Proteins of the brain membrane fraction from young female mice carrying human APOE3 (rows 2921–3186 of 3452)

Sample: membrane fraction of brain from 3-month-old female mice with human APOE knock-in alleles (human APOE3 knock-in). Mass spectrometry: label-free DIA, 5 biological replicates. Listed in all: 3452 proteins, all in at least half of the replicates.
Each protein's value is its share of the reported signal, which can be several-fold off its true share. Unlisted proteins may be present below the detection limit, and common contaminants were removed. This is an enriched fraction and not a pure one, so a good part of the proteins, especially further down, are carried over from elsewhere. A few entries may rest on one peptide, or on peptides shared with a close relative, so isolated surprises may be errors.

Rank	Gene	Protein	Share (ppm)	Usual location
2921	Tnpo3	Transportin-3	16	nucleus and cytoplasm
2922	Cc2d1a	Coiled-coil and C2 domain-containing protein 1A	16	cytoplasm and nucleus
2923	Scrn3	Secernin-3	16	
2924	Galc	Galactocerebrosidase	16	lysosome
2925	Cnn3	Calponin-3	16	
2926	Eif4e	Eukaryotic translation initiation factor 4E	16	cytoplasm and p-body
2927	Clpb	Mitochondrial disaggregase	16	mitochondrion
2928	Acbd3	Golgi resident protein GCP60	16	Golgi and mitochondrion
2929	Tubgcp3	Gamma-tubulin complex component 3	16	cytoplasm and cytoskeleton
2930	Sf3b5	Splicing factor 3B subunit 5	16	nucleus
2931	Sart1	U4/U6.U5 tri-snRNP-associated protein 1	16	nucleus
2932	Lmtk3	Serine/threonine-protein kinase LMTK3	16	membrane and cell projection
2933	Acbd5	Acyl-CoA-binding domain-containing protein 5	16	peroxisome
2934	Nisch	Nischarin	16	cell membrane and cytoplasm
2935	Rer1	Protein RER1	16	Golgi
2936	Tpd52l1	Tumor protein D53	16	
2937	Rnh1	Ribonuclease inhibitor	15	cytoplasm and nucleus
2938	Fdxr	NADPH:adrenodoxin oxidoreductase, mitochondrial	15	mitochondrion
2939	Selenot	Thioredoxin reductase-like selenoprotein T	15	endoplasmic reticulum
2940	Rexo2	Oligoribonuclease, mitochondrial	15	mitochondrion and cytoplasm
2941	Acp6	Lysophosphatidic acid phosphatase type 6	15	mitochondrion
2942	Cpeb3	Cytoplasmic polyadenylation element-binding protein 3	15	cytoplasm and nucleus
2943	Eif3m	Eukaryotic translation initiation factor 3 subunit M	15	cytoplasm
2944	Sult4a1	Sulfotransferase 4A1	15	cytoplasm
2945	Zzef1	Zinc finger ZZ-type and EF-hand domain-containing protein 1	15	
2946	Metap2	Methionine aminopeptidase 2	15	cytoplasm
2947	Ano8	Anoctamin-8	15	cell membrane
2948	Atxn2l	Ataxin-2-like protein	15	membrane and cytoplasm
2949	Acsl4	Long-chain-fatty-acid--CoA ligase 4	15	mitochondrion and peroxisome
2950	Anp32e	Acidic leucine-rich nuclear phosphoprotein 32 family member E	15	cytoplasm and nucleus
2951	Wwp1	NEDD4-like E3 ubiquitin-protein ligase WWP1	15	cytoplasm and cell membrane
2952	Iqgap2	Ras GTPase-activating-like protein IQGAP2	15	
2953	Kcnd3	A-type voltage-gated potassium channel KCND3	15	cell membrane and sarcolemma
2954	Mpdz	Multiple PDZ domain protein	15	cell membrane and apical cell membrane
2955	Txn2	Thioredoxin, mitochondrial	15	mitochondrion
2956	Aplp1	Amyloid beta precursor like protein 1	15	cell membrane and cytoplasm
2957	Ddx19a	ATP-dependent RNA helicase DDX19A	15	cytoplasm and nucleus
2958	Amer2	APC membrane recruitment protein 2	15	cell membrane
2959	Pnn	Pinin	15	nucleus and cell junction
2960	Rpl22l1	Ribosomal protein eL22-like 1	15	
2961	Serpinb6	Serpin B6	15	cytoplasm
2962	Map2k7	Dual specificity mitogen-activated protein kinase kinase 7	15	nucleus and cytoplasm
2963	Luzp1	Leucine zipper protein 1	15	cytoplasm and cytoskeleton
2964	Slc7a8	Large neutral amino acids transporter small subunit 2	15	cell membrane and basolateral cell membrane
2965	Tmem19	Transmembrane protein 19	15	membrane
2966	Mia3	Transport and Golgi organization protein 1 homolog	15	endoplasmic reticulum
2967	Gclm	Glutamate--cysteine ligase regulatory subunit	15	
2968	Uba2	SUMO-activating enzyme subunit 2	15	cytoplasm and nucleus
2969	Celf1	CUGBP Elav-like family member 1	15	nucleus and cytoplasm
2970	Mrpl23	Large ribosomal subunit protein uL23m	15	mitochondrion
2971	Flad1	FAD synthase	15	cytoplasm
2972	Ttc9b	Tetratricopeptide repeat protein 9B	15	
2973	Tsr2	Pre-rRNA-processing protein TSR2 homolog	15	
2974	Slc25a44	Solute carrier family 25 member 44	15	mitochondrion
2975	Mrpl22	Large ribosomal subunit protein uL22m	15	mitochondrion
2976	Pak2	Serine/threonine-protein kinase PAK 2	14	cytoplasm and nucleus
2977	Aarsd1	Alanyl-tRNA editing protein Aarsd1	14	cytoplasm
2978	Mrpl44	Large ribosomal subunit protein mL44	14	mitochondrion
2979	Pon2	Serum paraoxonase/arylesterase 2	14	membrane
2980	Lrrc40	Leucine-rich repeat-containing protein 40	14	
2981	Lclat1	Lysocardiolipin acyltransferase 1	14	endoplasmic reticulum
2982	Gga1	ADP-ribosylation factor-binding protein GGA1	14	Golgi and endosome membrane
2983	Fibp	Acidic fibroblast growth factor intracellular-binding protein	14	nucleus and endomembrane system
2984	Brd3	Bromodomain-containing protein 3	14	nucleus and chromosome
2985	Prune2	Protein prune homolog 2	14	cytoplasm
2986	Tenm2	Teneurin-2	14	cell membrane and presynaptic cell membrane
2987	Ap3s2	AP-3 complex subunit sigma-2	14	Golgi and cytoplasmic vesicle membrane
2988	Inf2	Inverted formin-2	14	cytoplasm and perinuclear region
2989	Nup107	Nuclear pore complex protein Nup107	14	nucleus and nuclear pore complex
2990	Elfn1	Protein ELFN1	14	membrane and cell projection
2991	Nup98	Nuclear pore complex protein Nup98-Nup96	14	nucleus and nuclear pore complex
2992	Ppp1r12c	Protein phosphatase 1 regulatory subunit 12C	14	cytoplasm and cytoskeleton
2993	Pip4k2c	Phosphatidylinositol 5-phosphate 4-kinase type-2 gamma	14	endoplasmic reticulum and cytoplasm
2994	Atg3	Ubiquitin-like-conjugating enzyme ATG3	14	cytoplasm
2995	Mast3	Microtubule-associated serine/threonine-protein kinase 3	14	cytoplasm
2996	Mlst8	Target of rapamycin complex subunit LST8	14	lysosome and cytoplasm
2997	Omp	Olfactory marker protein	14	cytoplasm
2998	Gosr2	Golgi SNAP receptor complex member 2	14	Golgi and endoplasmic reticulum
2999	Abcb10	ATP-binding cassette sub-family B member 10, mitochondrial	14	mitochondrion
3000	Reps2	RalBP1-associated Eps domain-containing protein 2	14	cytoplasm
3001	Otud6b	Deubiquitinase OTUD6B	14	
3002	Snrpc	U1 small nuclear ribonucleoprotein C	14	nucleus
3003	Shroom2	Protein Shroom2	14	apical cell membrane and cell junction
3004	Slc25a24	Mitochondrial adenyl nucleotide antiporter SLC25A24	14	mitochondrion
3005	Timm9	Mitochondrial import inner membrane translocase subunit Tim9	14	mitochondrion
3006	Znf638	Zinc finger protein 638	14	nucleus
3007	Clip1	CAP-Gly domain-containing linker protein 1	13	cytoplasm and cytoskeleton
3008	Cldn10	Claudin-10	13	cell junction and tight junction
3009	Rab30	Ras-related protein Rab-30	13	membrane and Golgi
3010	Fdx2	Ferredoxin-2, mitochondrial	13	mitochondrion
3011	Plrg1	Pleiotropic regulator 1	13	nucleus
3012	Stk11	Serine/threonine-protein kinase STK11	13	nucleus and cytoplasm
3013	Lpar1	Lysophosphatidic acid receptor 1	13	cell surface and cell membrane
3014	Pds5b	Sister chromatid cohesion protein PDS5 homolog B	13	nucleus
3015	Sun2	SUN domain-containing protein 2	13	nucleus and endosome membrane
3016	Adprh	ADP-ribosylhydrolase ARH1	13	
3017	Pik3r4	Phosphoinositide 3-kinase regulatory subunit 4	13	late endosome and cytoplasmic vesicle
3018	Ddx3y	ATP-dependent RNA helicase DDX3Y	13	cytoplasm and nucleus
3019	Fermt2	Fermitin family homolog 2	13	cytoplasm and cell cortex
3020	Nck2	Cytoplasmic protein NCK2	13	cytoplasm and endoplasmic reticulum
3021	Gfer	FAD-linked sulfhydryl oxidase ALR	13	mitochondrion
3022	Sez6l	Seizure 6-like protein	13	cell membrane and endoplasmic reticulum
3023	Tenm4	Teneurin-4	13	cell membrane and cell projection
3024	Supv3l1	ATP-dependent RNA helicase SUPV3L1, mitochondrial	13	nucleus and mitochondrion
3025	Gprin3	G protein-regulated inducer of neurite outgrowth 3	13	
3026	Ephx2	Bifunctional epoxide hydrolase 2	13	cytoplasm and peroxisome
3027	Pag1	Phosphoprotein associated with glycosphingolipid-enriched microdomains 1	13	cell membrane
3028	Tbl2	Transducin beta-like protein 2	13	
3029	Eif2a	Eukaryotic translation initiation factor 2A	13	
3030	Mon2	Protein MON2 homolog	13	early endosome membrane
3031	Hectd3	E3 ubiquitin-protein ligase HECTD3	13	cytoplasm and perinuclear region
3032	Sema4d	Semaphorin-4D	13	cell membrane
3033	Dkc1	H/ACA ribonucleoprotein complex subunit DKC1	13	nucleus and nucleolus
3034	Slc8a3	Sodium/calcium exchanger 3	13	cell membrane and perikaryon
3035	Cdh4	Cadherin-4	13	cell membrane
3036	Carhsp1	Calcium-regulated heat stable protein 1	13	cytoplasm and p-body
3037	Fgg	Fibrinogen gamma chain	13	secreted
3038	Tmem9	Proton-transporting V-type ATPase complex assembly regulator TMEM9	13	lysosome and late endosome membrane
3039	Col4a1	Collagen alpha-1(IV) chain	13	secreted and extracellular space
3040	Idi1	Isopentenyl-diphosphate Delta-isomerase 1	13	peroxisome
3041	Rsu1	Ras suppressor protein 1	13	
3042	Snx18	Sorting nexin-18	13	endomembrane system and endosome membrane
3043	Maea	E3 ubiquitin-protein transferase MAEA	13	cytoplasm and nucleus
3044	Abcf3	ATP-binding cassette sub-family F member 3	12	
3045	Eif3g	Eukaryotic translation initiation factor 3 subunit G	12	cytoplasm and nucleus
3046	Bag3	BAG family molecular chaperone regulator 3	12	nucleus and cytoplasm
3047	Dnajb14	DnaJ homolog subfamily B member 14	12	endoplasmic reticulum and nucleus
3048	Lrrfip2	Leucine-rich repeat flightless-interacting protein 2	12	
3049	Abca5	Cholesterol transporter ABCA5	12	Golgi and lysosome
3050	Tsnax	Translin-associated protein X	12	cytoplasm and perinuclear region
3051	Ston2	Stonin-2	12	cytoplasm and membrane
3052	Sco2	Protein SCO2 homolog, mitochondrial	12	mitochondrion
3053	Cpne7	Copine-7	12	cytoplasm and nucleus
3054	Celsr2	Cadherin EGF LAG seven-pass G-type receptor 2	12	cell membrane
3055	Arih2	E3 ubiquitin-protein ligase ARIH2	12	nucleus and cytoplasm
3056	Dact3	Dapper homolog 3	12	
3057	Jpt1	Jupiter microtubule associated homolog 1	12	nucleus and cytoplasm
3058	Bad	Bcl2-associated agonist of cell death	12	mitochondrion and cytoplasm
3059	Zyx	Zyxin	12	cytoplasm and cytoskeleton
3060	Map4k3	Mitogen-activated protein kinase kinase kinase kinase 3	12	
3061	Mrps35	Small ribosomal subunit protein mS35	12	mitochondrion
3062	Ppp4r4	Serine/threonine-protein phosphatase 4 regulatory subunit 4	12	cytoplasm
3063	Q80X32	UPF0461 protein C5orf24 homolog	12	
3064	Shoc2	Leucine-rich repeat protein SHOC-2	12	cytoplasm and nucleus
3065	Kndc1	Kinase non-catalytic C-lobe domain-containing protein 1	12	cell projection and dendrite
3066	Col6a1	Collagen alpha-1(VI) chain	12	secreted and extracellular space
3067	Cyp51a1	Lanosterol 14-alpha demethylase	12	endoplasmic reticulum and microsome membrane
3068	Rgs10	Regulator of G-protein signaling 10	12	cytoplasm and cytosol
3069	Ankh	Mineralization regulator ANKH	12	cell membrane
3070	Itgb2	Integrin beta-2	12	cell membrane and membrane raft
3071	Ppp1r11	E3 ubiquitin-protein ligase PPP1R11	12	
3072	Isyna1	Inositol-3-phosphate synthase 1	12	cytoplasm
3073	Prkab2	5'-AMP-activated protein kinase subunit beta-2	12	
3074	Sirt3	NAD-dependent protein deacetylase sirtuin-3	12	mitochondrion and cytoplasm
3075	Cdk16	Cyclin-dependent kinase 16	12	cytoplasm and cytoplasmic vesicle
3076	Ugt8	2-hydroxyacylsphingosine 1-beta-galactosyltransferase	12	membrane and endoplasmic reticulum
3077	Mpv17	Mitochondrial inner membrane protein Mpv17	12	mitochondrion
3078	Gspt1	Eukaryotic peptide chain release factor GTP-binding subunit ERF3A	12	
3079	Nubpl	Iron-sulfur cluster transfer protein NUBPL	12	mitochondrion
3080	Jph3	Junctophilin-3	12	cell membrane and endoplasmic reticulum
3081	Q8BGK9	Uncharacterized protein C3orf18 homolog	12	membrane
3082	Mrpl37	Large ribosomal subunit protein mL37	12	mitochondrion
3083	Ubqln4	Ubiquilin-4	12	nucleus and cytoplasm
3084	Rbbp7	Histone-binding protein RBBP7	12	nucleus
3085	Gcat	2-amino-3-ketobutyrate coenzyme A ligase, mitochondrial	12	mitochondrion and nucleus
3086	Cetn2	Centrin-2	12	cytoplasm and cytoskeleton
3087	Tkfc	Triokinase/FMN cyclase	12	
3088	Mrps28	Small ribosomal subunit protein bS1m	12	mitochondrion
3089	Kpna4	Importin subunit alpha-3	12	cytoplasm and nucleus
3090	Itga6	Integrin alpha-6	11	cell membrane
3091	Mrps26	Small ribosomal subunit protein mS26	11	mitochondrion
3092	Atg2b	Autophagy-related protein 2 homolog B	11	preautophagosomal structure membrane and lipid droplet
3093	Hhatl	Protein-cysteine N-palmitoyltransferase HHAT-like protein	11	endoplasmic reticulum
3094	Jcad	Junctional cadherin 5-associated protein	11	cell junction and adherens junction
3095	Atp6v1g3	V-type proton ATPase subunit G 3	11	
3096	Usp9y	Ubiquitin carboxyl-terminal hydrolase 9Y	11	
3097	Dnmt1	DNA (cytosine-5)-methyltransferase 1	11	nucleus and cytoplasm
3098	Sf3a2	Splicing factor 3A subunit 2	11	nucleus
3099	Rbm15	RNA-binding protein 15	11	nucleus and nucleoplasm
3100	Cd63	CD63 antigen	11	cell membrane and lysosome
3101	F8a1	40-kDa huntingtin-associated protein	11	cytoplasm and nucleus
3102	Cnpy3	Protein canopy homolog 3	11	endoplasmic reticulum
3103	Inpp5f	Phosphatidylinositide phosphatase SAC2	11	membrane and clathrin-coated pit
3104	Serinc1	Serine incorporator 1	11	endoplasmic reticulum
3105	Frmd5	FERM domain-containing protein 5	11	cell junction and adherens junction
3106	Nmt2	Glycylpeptide N-tetradecanoyltransferase 2	11	cytoplasm and membrane
3107	Map2k2	Dual specificity mitogen-activated protein kinase kinase 2	11	cytoplasm and membrane
3108	Cldnd1	Claudin domain-containing protein 1	11	cell junction and tight junction
3109	Bltp3b	Bridge-like lipid transfer protein family member 3B	11	cytoplasm and cytosol
3110	Tex2	Testis-expressed protein 2	11	endoplasmic reticulum and nucleus
3111	Smdt1	Essential MCU regulator, mitochondrial	11	mitochondrion
3112	Ppm1e	Protein phosphatase 1E	11	nucleus and cytoplasm
3113	Vbp1	Prefoldin subunit 3	11	cytoplasm and nucleus
3114	Cers2	Ceramide synthase 2	11	endoplasmic reticulum
3115	Fam131b	Protein FAM131B	11	
3116	Tcea1	Transcription elongation factor A protein 1	11	nucleus
3117	Snf8	Vacuolar-sorting protein SNF8	11	cytoplasm and endosome membrane
3118	Ppp2r2c	Serine/threonine-protein phosphatase 2A 55 kDa regulatory subunit B gamma isoform	11	
3119	Psme1	Proteasome activator complex subunit 1	11	
3120	Riox1	Ribosomal oxygenase 1	11	nucleus and nucleolus
3121	U2surp	U2 snRNP-associated SURP motif-containing protein	11	nucleus
3122	Cpsf1	Cleavage and polyadenylation specificity factor subunit 1	11	nucleus and nucleoplasm
3123	Pank4	4'-phosphopantetheine phosphatase	11	cytoplasm
3124	Sec61a1	Protein transport protein Sec61 subunit alpha isoform 1	11	endoplasmic reticulum
3125	Mfn1	Mitofusin-1	11	mitochondrion
3126	Atxn2	Ataxin-2	11	cytoplasm
3127	Mycbp2	E3 ubiquitin-protein ligase MYCBP2	11	nucleus and cell projection
3128	Fkbp15	FK506-binding protein 15	11	cytoplasm and cell projection
3129	Ephb3	Ephrin type-B receptor 3	11	cell membrane and cell projection
3130	Hexa	Beta-hexosaminidase subunit alpha	11	lysosome
3131	Rnmt	mRNA cap guanine-N(7) methyltransferase	11	nucleus
3132	Tmem132a	Transmembrane protein 132A	10	Golgi and endoplasmic reticulum
3133	Atrn	Attractin	10	cell membrane
3134	Camk1g	Calcium/calmodulin-dependent protein kinase type 1G	10	cytoplasm and Golgi
3135	Tmem143	Transmembrane protein 143	10	membrane
3136	Pym1	Partner of Y14 and mago	10	cytoplasm and nucleus
3137	Tubgcp2	Gamma-tubulin complex component 2	10	cytoplasm and cytoskeleton
3138	Slc29a2	Equilibrative nucleoside transporter 2	10	apical cell membrane and basolateral cell membrane
3139	Cstb	Cystatin-B	10	cytoplasm
3140	Pak3	Serine/threonine-protein kinase PAK 3	10	cytoplasm
3141	Pex11b	Peroxisomal membrane protein 11B	10	peroxisome
3142	Carm1	Histone-arginine methyltransferase CARM1	10	nucleus and cytoplasm
3143	Elp3	Elongator complex protein 3	10	cytoplasm and nucleus
3144	Arpin	Arpin	10	cell projection and lamellipodium
3145	Macrod2	ADP-ribose glycohydrolase MACROD2	10	nucleus
3146	Cbl	E3 ubiquitin-protein ligase CBL	10	cytoplasm and cell membrane
3147	Cad	Multifunctional protein CAD	10	cytoplasm and nucleus
3148	Pnp	Purine nucleoside phosphorylase	10	cytoplasm
3149	Prpf6	Pre-mRNA-processing factor 6	10	nucleus and nucleoplasm
3150	Prkra	Interferon-inducible double-stranded RNA-dependent protein kinase activator A	10	cytoplasm and perinuclear region
3151	Trappc1	Trafficking protein particle complex subunit 1	10	Golgi and endoplasmic reticulum
3152	Aida	Axin interactor, dorsalization-associated protein	10	
3153	Rell2	RELT-like protein 2	10	cell membrane
3154	Ttc39c	Tetratricopeptide repeat protein 39C	10	
3155	Kcmf1	E3 ubiquitin-protein ligase KCMF1	10	cytoplasm and late endosome
3156	Gatad2b	Transcriptional repressor p66-beta	10	nucleus and chromosome
3157	Fip1l1	Pre-mRNA 3'-end-processing factor FIP1	10	nucleus
3158	Katnb1	Katanin p80 WD40 repeat-containing subunit B1	9.9	cytoplasm and cytoskeleton
3159	Slk	STE20-like serine/threonine-protein kinase	9.9	cytoplasm
3160	Ksr1	Kinase suppressor of Ras 1	9.9	cytoplasm and membrane
3161	Ppih	Peptidyl-prolyl cis-trans isomerase H	9.9	nucleus and cytoplasm
3162	Odr4	Protein odr-4 homolog	9.8	membrane
3163	Dynlt1	Dynein light chain Tctex-type 1	9.8	Golgi and cytoplasm
3164	Scn3a	Sodium channel protein type 3 subunit alpha	9.8	cell membrane and basal cell membrane
3165	Rbm26	RNA-binding protein 26	9.8	
3166	Ctsl	Procathepsin L	9.7	lysosome and apical cell membrane
3167	Wdr44	WD repeat-containing protein 44	9.7	cytoplasm and cytosol
3168	Septin10	Septin-10	9.7	cytoplasm and cytoskeleton
3169	Trnt1	CCA tRNA nucleotidyltransferase 1, mitochondrial	9.7	mitochondrion and cytoplasm
3170	Tcof1	Treacle protein	9.6	nucleus and nucleolus
3171	Bnip3	BCL2/adenovirus E1B 19 kDa protein-interacting protein 3	9.6	mitochondrion
3172	Tmem266	Transmembrane protein 266	9.5	cell projection and dendrite
3173	Tiam2	Rho guanine nucleotide exchange factor TIAM2	9.5	cytoplasm and cell projection
3174	Rars2	Probable arginine--tRNA ligase, mitochondrial	9.5	mitochondrion
3175	Jakmip3	Janus kinase and microtubule-interacting protein 3	9.5	Golgi
3176	Frat2	GSK-3-binding protein FRAT2	9.5	
3177	Nrbp1	Nuclear receptor-binding protein	9.5	cytoplasm and cell cortex
3178	Nol3	Nucleolar protein 3	9.5	cytoplasm and mitochondrion
3179	Chordc1	Cysteine and histidine-rich domain-containing protein 1	9.5	
3180	Trappc11	Trafficking protein particle complex subunit 11	9.4	Golgi
3181	Vma22	Vacuolar ATPase assembly protein VMA22	9.4	endosome and lysosome
3182	Mcrip1	Mapk-regulated corepressor-interacting protein 1	9.4	nucleus and cytoplasm
3183	Jph4	Junctophilin-4	9.4	cell membrane and endoplasmic reticulum
3184	Mtif2	Translation initiation factor IF-2, mitochondrial	9.4	mitochondrion
3185	Stx2	Syntaxin-2	9.3	membrane
3186	Bcar1	Breast cancer anti-estrogen resistance protein 1	9.3	cell junction and focal adhesion